nudF, ADP-ribose pyrophosphatase in Bacillus subtilis

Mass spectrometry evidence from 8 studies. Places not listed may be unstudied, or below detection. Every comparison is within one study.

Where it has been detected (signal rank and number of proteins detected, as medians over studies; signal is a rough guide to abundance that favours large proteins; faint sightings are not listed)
spores and germinating cells	#520 of 1500 (1 study)
pellicle biofilm	#830 of 2500 (1 study)
cultured cells	#700 of 1700 (5 studies, 690 to 870)
spores	#870 of 1300 (1 study)

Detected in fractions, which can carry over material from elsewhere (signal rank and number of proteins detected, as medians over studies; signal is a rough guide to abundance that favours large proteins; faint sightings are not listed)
cultured cells, soluble fraction	#400 of 1700 (1 study)

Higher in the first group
3% ethanol (60 min) vs untreated, in Bacillus subtilis PY79 wild-type cells: 1.8x (n=3)
3% ethanol (60 min) vs untreated, in stressosome deletion strain, in Bacillus subtilis PY79 cells with clean deletion of rsbRA-rsbS and all other stressosome components: 2x (n=3)
3% ethanol (60 min) vs untreated, in rsbRA/rsbS stop-codon strain, in Bacillus subtilis PY79 cells with stop codons in rsbRA and rsbS and deletion of other stressosome components: 2.2x (n=3)